== msrP (Protein-methionine-sulfoxide reductase catalytic subunit MsrP) in Pseudomonas putida ==

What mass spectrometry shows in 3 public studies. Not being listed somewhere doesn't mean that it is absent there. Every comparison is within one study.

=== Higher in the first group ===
- Pseudomonas putida KT2440 wild-type strain cultures | acetate vs glucose as carbon source | quantified only in WT acetate (n=3)

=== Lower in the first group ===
- Pseudomonas putida KT2440 cells | alkaline pretreated liquor vs M9 medium, day 5 | quantified only in M9 day 5 (n=2)
- Pseudomonas putida KT2440 cells | 0.5 uM PQQ vs DMSO, start-phase culture | 1.7-fold (n=4)
- Pseudomonas putida KT2440 cells | 50 uM PQQ vs DMSO, start-phase culture | 2.3-fold (n=4)